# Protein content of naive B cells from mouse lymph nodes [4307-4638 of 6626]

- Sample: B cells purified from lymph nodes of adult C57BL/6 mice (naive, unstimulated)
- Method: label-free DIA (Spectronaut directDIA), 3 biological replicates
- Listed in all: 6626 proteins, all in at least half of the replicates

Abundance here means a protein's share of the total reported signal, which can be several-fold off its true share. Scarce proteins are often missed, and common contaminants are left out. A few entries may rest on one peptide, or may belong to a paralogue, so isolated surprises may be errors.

4307. Banp — 7.2 ppm
4308. Cc2d1a — 7.2 ppm
4309. Thyn1 — 7.2 ppm
4310. Prim1 — 7.2 ppm
4311. Cep57 — 7.2 ppm
4312. Mcrip1 — 7.2 ppm
4313. Tmem254 — 7.1 ppm
4314. Rraga — 7.1 ppm
4315. L3mbtl3 — 7.1 ppm
4316. Cbx7 — 7.1 ppm
4317. Dhodh — 7.1 ppm
4318. Mcrs1 — 7.1 ppm
4319. Alg10b — 7.1 ppm
4320. Dap — 7.1 ppm
4321. Tsc1 — 7.1 ppm
4322. Paxx — 7.1 ppm
4323. Mef2d — 7.1 ppm
4324. Atl2 — 7.1 ppm
4325. Ephb2 — 7.1 ppm, detected in 2 of 3
4326. Golt1b — 7.1 ppm
4327. Tmco1 — 7.1 ppm
4328. Acot8 — 7.1 ppm
4329. Fam133b — 7 ppm
4330. Rmdn3 — 7 ppm
4331. Ints15 — 7 ppm
4332. C2cd5 — 7 ppm
4333. Osbpl2 — 7 ppm
4334. Cdk17 — 7 ppm
4335. Golga4 — 7 ppm
4336. Pigb — 7 ppm
4337. Rb1 — 7 ppm
4338. Brd7 — 7 ppm
4339. H2bc26/H2bu2 — 7 ppm, detected in 2 of 3
4340. Praf2 — 7 ppm
4341. Mrpl55 — 7 ppm
4342. Tgfbrap1 — 7 ppm
4343. Lyrm4 — 7 ppm
4344. Ino80c — 7 ppm
4345. Glcci1 — 7 ppm
4346. Ppm1d — 7 ppm
4347. Mcur1 — 7 ppm
4348. Phactr4 — 7 ppm
4349. Pcyt1a — 7 ppm
4350. Mtmr9 — 6.9 ppm
4351. Plekho1 — 6.9 ppm
4352. Fcf1 — 6.9 ppm
4353. Ipo13 — 6.9 ppm
4354. Kin — 6.9 ppm
4355. Cyb5r4 — 6.9 ppm
4356. H1-6 — 6.9 ppm
4357. Sgsh — 6.9 ppm
4358. Tespa1 — 6.9 ppm
4359. Polr1g — 6.9 ppm
4360. Ptpn18 — 6.9 ppm
4361. Cmtm6 — 6.9 ppm
4362. Ctu1 — 6.9 ppm
4363. Pdlim7 — 6.9 ppm
4364. Lgals8 — 6.9 ppm
4365. Cd200 — 6.9 ppm
4366. Coq7 — 6.9 ppm
4367. Nemp1 — 6.9 ppm
4368. Raf1 — 6.9 ppm
4369. Ugdh — 6.8 ppm
4370. Bloc1s2 — 6.8 ppm
4371. P01723 (Ig lambda-1 chain V region) — 6.8 ppm
4372. Igf2 — 6.8 ppm
4373. Uros — 6.8 ppm
4374. Smc2 — 6.8 ppm
4375. Birc2 — 6.8 ppm
4376. Syne2 — 6.8 ppm
4377. Jakmip1 — 6.8 ppm
4378. Sh3pxd2a — 6.8 ppm
4379. Rbm15b — 6.8 ppm
4380. Zdhhc20 — 6.8 ppm
4381. Otud6b — 6.8 ppm
4382. Msl1 — 6.8 ppm
4383. Slc25a10 — 6.8 ppm
4384. Mrps2 — 6.8 ppm
4385. Ppp1r12c — 6.8 ppm
4386. Fam120c — 6.8 ppm
4387. Tnip2 — 6.8 ppm
4388. Polr2d — 6.8 ppm
4389. Enoph1 — 6.8 ppm
4390. Ube2j1 — 6.7 ppm
4391. Noc3l — 6.7 ppm
4392. Taf10 — 6.7 ppm
4393. Ntmt1 — 6.7 ppm
4394. Bud13 — 6.7 ppm
4395. Bloc1s1 — 6.7 ppm
4396. Khdc4 — 6.7 ppm
4397. Tomm40l — 6.7 ppm
4398. Asah1 — 6.7 ppm
4399. Ferry3 — 6.7 ppm
4400. Dpp8 — 6.7 ppm
4401. Tmed8 — 6.7 ppm
4402. Ap3s2 — 6.7 ppm
4403. Ccdc71l — 6.7 ppm
4404. Slamf1 — 6.7 ppm
4405. Dgcr8 — 6.6 ppm
4406. Smarcad1 — 6.6 ppm
4407. Ube2g1 — 6.6 ppm
4408. Cog8 — 6.6 ppm
4409. Dapp1 — 6.6 ppm
4410. Rab19 — 6.6 ppm
4411. Sap30l — 6.6 ppm
4412. Timm29 — 6.6 ppm
4413. Cdan1 — 6.6 ppm
4414. Hsd11b1 — 6.6 ppm
4415. Mrpl10 — 6.6 ppm
4416. Phf10 — 6.6 ppm
4417. Zfand2b — 6.6 ppm
4418. Ndufaf4 — 6.6 ppm
4419. Cdyl — 6.6 ppm
4420. Ptdss1 — 6.6 ppm
4421. Ankrd11 — 6.6 ppm
4422. Ubr3 — 6.6 ppm
4423. Arfrp1 — 6.6 ppm
4424. Brwd1 — 6.6 ppm
4425. Pias2 — 6.6 ppm
4426. Taf8 — 6.5 ppm
4427. Fra10ac1 — 6.5 ppm
4428. Alg9 — 6.5 ppm
4429. Dctn5 — 6.5 ppm
4430. Lsm5 — 6.5 ppm
4431. Mtmr4 — 6.5 ppm
4432. Wdr24 — 6.5 ppm
4433. Srpk3 — 6.5 ppm
4434. Ing3 — 6.5 ppm
4435. Mrpl17 — 6.5 ppm
4436. Tmem123 — 6.5 ppm, detected in 2 of 3
4437. Zcchc17 — 6.5 ppm
4438. Gpr183 — 6.5 ppm
4439. Haus4 — 6.5 ppm
4440. Lrrc57 — 6.5 ppm
4441. Lyst — 6.5 ppm
4442. Mlst8 — 6.5 ppm
4443. Taf3 — 6.5 ppm
4444. Zftraf1 — 6.5 ppm
4445. Ube2g2 — 6.4 ppm
4446. Mrpl27 — 6.4 ppm
4447. Spty2d1 — 6.4 ppm
4448. Pnpla7 — 6.4 ppm
4449. Brms1 — 6.4 ppm
4450. Hmgcs1 — 6.4 ppm
4451. P01750 (Ig heavy chain V region 102) — 6.4 ppm
4452. Nin — 6.4 ppm
4453. Fah — 6.4 ppm
4454. Pdcl — 6.4 ppm
4455. Shprh — 6.4 ppm
4456. Glmp — 6.4 ppm
4457. Rimoc1 — 6.4 ppm
4458. Unc119 — 6.4 ppm
4459. Mzt2 — 6.4 ppm
4460. Lrpap1 — 6.4 ppm
4461. Fbxl20 — 6.4 ppm
4462. Mfn1 — 6.4 ppm
4463. Abhd10 — 6.4 ppm
4464. Ezh2 — 6.4 ppm
4465. Dpp7 — 6.4 ppm
4466. Rad1 — 6.4 ppm
4467. Ube2d3 — 6.3 ppm
4468. Ptpn12 — 6.3 ppm
4469. Fam91a1 — 6.3 ppm
4470. Ercc1 — 6.3 ppm
4471. Ap1s2 — 6.3 ppm
4472. Sfr1 — 6.3 ppm
4473. Rpe — 6.3 ppm
4474. Tasor2 — 6.3 ppm, detected in 2 of 3
4475. Q3U6N9 (UPF0488 protein C8orf33 homolog) — 6.3 ppm
4476. Armc6 — 6.3 ppm
4477. Rictor — 6.3 ppm
4478. Tomm20 — 6.3 ppm
4479. Plekhm1 — 6.3 ppm
4480. Tdp2 — 6.3 ppm
4481. C1d — 6.3 ppm, detected in 2 of 3
4482. Tank — 6.3 ppm
4483. Nudt9 — 6.3 ppm
4484. Padi2 — 6.2 ppm
4485. Kpna2 — 6.2 ppm
4486. Stambpl1 — 6.2 ppm
4487. Apoh — 6.2 ppm
4488. S100a13 — 6.2 ppm
4489. Dmac1 — 6.2 ppm
4490. Jak2 — 6.2 ppm
4491. Zc3h12a — 6.2 ppm
4492. Sphk2 — 6.2 ppm
4493. Ly6e — 6.2 ppm
4494. Phax — 6.2 ppm
4495. Eif4e2 — 6.2 ppm
4496. Lmbrd1 — 6.2 ppm
4497. Serinc3 — 6.2 ppm
4498. Naa30 — 6.2 ppm
4499. Dhdh — 6.2 ppm
4500. Lag3 — 6.1 ppm
4501. B4galt1 — 6.1 ppm
4502. Atp5pf — 6.1 ppm
4503. Pacc1 — 6.1 ppm
4504. Plp2 — 6.1 ppm, detected in 2 of 3
4505. Gtf2h2 — 6.1 ppm
4506. Mrpl3 — 6.1 ppm
4507. Mospd2 — 6.1 ppm
4508. Map2k7 — 6.1 ppm
4509. Spata13 — 6.1 ppm
4510. Xxylt1 — 6.1 ppm
4511. Adcy7 — 6.1 ppm
4512. Stard3 — 6.1 ppm
4513. Hdac6 — 6.1 ppm
4514. Spn — 6.1 ppm
4515. Gtf2e2 — 6.1 ppm
4516. Tcf25 — 6.1 ppm
4517. Aagab — 6.1 ppm
4518. Lmf1 — 6.1 ppm
4519. Znf787 — 6 ppm
4520. Btg1 — 6 ppm
4521. Setd1b — 6 ppm
4522. Arsb — 6 ppm
4523. Ttc33 — 6 ppm
4524. Ireb2 — 6 ppm
4525. Tbc1d10b — 6 ppm
4526. Nsun6 — 6 ppm
4527. Med27 — 6 ppm
4528. Sepsecs — 6 ppm
4529. Commd8 — 6 ppm
4530. Akap11 — 6 ppm
4531. Bloc1s4 — 6 ppm
4532. Mettl13 — 6 ppm
4533. Commd1 — 6 ppm
4534. Camk2g — 6 ppm
4535. Stx18 — 6 ppm
4536. Elp4 — 6 ppm
4537. Arfgap3 — 5.9 ppm
4538. Psmb5 — 5.9 ppm
4539. Aldh3b1 — 5.9 ppm
4540. Nars2 — 5.9 ppm
4541. Ptpra — 5.9 ppm
4542. Mgmt — 5.9 ppm
4543. Commd7 — 5.9 ppm
4544. Trafd1 — 5.9 ppm
4545. Ppt1 — 5.9 ppm
4546. Stk38l — 5.9 ppm
4547. Zc3h12d — 5.9 ppm
4548. Nubpl — 5.9 ppm
4549. Usp16 — 5.9 ppm
4550. Hmgxb4 — 5.9 ppm
4551. Polr3e — 5.9 ppm
4552. Aff3 — 5.9 ppm
4553. Nfx1 — 5.9 ppm
4554. Q9CQ90 (Uncharacterized protein C9orf85 homolog) — 5.9 ppm
4555. Flywch1 — 5.9 ppm
4556. Tyk2 — 5.9 ppm
4557. Dennd2d — 5.9 ppm
4558. Rabgap1l — 5.9 ppm
4559. Coa7 — 5.8 ppm
4560. Fbxo3 — 5.8 ppm
4561. Polr1d — 5.8 ppm
4562. Hk2 — 5.8 ppm
4563. Llgl1 — 5.8 ppm
4564. Maip1 — 5.8 ppm
4565. Bloc1s3 — 5.8 ppm
4566. Sacs — 5.8 ppm
4567. Tnip1 — 5.8 ppm
4568. Orc4 — 5.8 ppm
4569. Smc4 — 5.8 ppm
4570. Dph1 — 5.8 ppm
4571. Cnrip1 — 5.8 ppm
4572. Fiz1 — 5.8 ppm
4573. Hps3 — 5.8 ppm
4574. Ccdc137 — 5.8 ppm
4575. Znf668 — 5.8 ppm
4576. Atpaf1 — 5.8 ppm
4577. Cd53 — 5.7 ppm, detected in 2 of 3
4578. Amacr — 5.7 ppm
4579. Hacl1 — 5.7 ppm
4580. Tgs1 — 5.7 ppm
4581. Itgb1 — 5.7 ppm
4582. Gpat3 — 5.7 ppm
4583. Med20 — 5.7 ppm
4584. Mpc2 — 5.7 ppm
4585. Scd2 — 5.7 ppm
4586. Fam20b — 5.7 ppm
4587. Thg1l — 5.7 ppm
4588. Anks1a — 5.7 ppm
4589. Ptpn9 — 5.7 ppm
4590. Coq5 — 5.7 ppm
4591. Slc25a51 — 5.6 ppm
4592. Clcn7 — 5.6 ppm
4593. Terf1 — 5.6 ppm
4594. Abhd17a — 5.6 ppm
4595. Zmiz2 — 5.6 ppm
4596. Stx16 — 5.6 ppm
4597. Med13 — 5.6 ppm
4598. Ing1 — 5.6 ppm
4599. Mtf2 — 5.6 ppm
4600. Slmap — 5.6 ppm
4601. Wdr59 — 5.6 ppm
4602. Bpifa2 — 5.6 ppm, detected in 2 of 3
4603. Gon4l — 5.6 ppm
4604. Fam98a — 5.6 ppm
4605. Hgsnat — 5.6 ppm
4606. Ighmbp2 — 5.6 ppm
4607. Prkd3 — 5.6 ppm
4608. Rnf14 — 5.6 ppm
4609. Rwdd2b — 5.6 ppm, detected in 2 of 3
4610. Rbks — 5.6 ppm
4611. Abhd16a — 5.6 ppm
4612. Usp38 — 5.6 ppm
4613. Cntrob — 5.6 ppm
4614. Bcor — 5.6 ppm
4615. Jagn1 — 5.6 ppm
4616. Asf1a — 5.5 ppm
4617. Rnpc3 — 5.5 ppm
4618. Tatdn1 — 5.5 ppm
4619. Ceacam1 — 5.5 ppm
4620. Yrdc — 5.5 ppm
4621. Ralgapa1 — 5.5 ppm
4622. Txlng — 5.5 ppm
4623. Inpp5k — 5.5 ppm
4624. Rbpms — 5.5 ppm
4625. Alg1 — 5.5 ppm
4626. Trnau1ap — 5.5 ppm
4627. Mrps11 — 5.5 ppm
4628. Tbc1d22a — 5.5 ppm
4629. Pdxp — 5.5 ppm
4630. Rras — 5.5 ppm
4631. Tada2b — 5.5 ppm
4632. Vkorc1l1 — 5.5 ppm, detected in 2 of 3
4633. Atxn2 — 5.5 ppm
4634. Sidt2 — 5.5 ppm
4635. Atp9b — 5.5 ppm
4636. Plbd2 — 5.4 ppm
4637. Eri3 — 5.4 ppm
4638. mt-Co3 — 5.4 ppm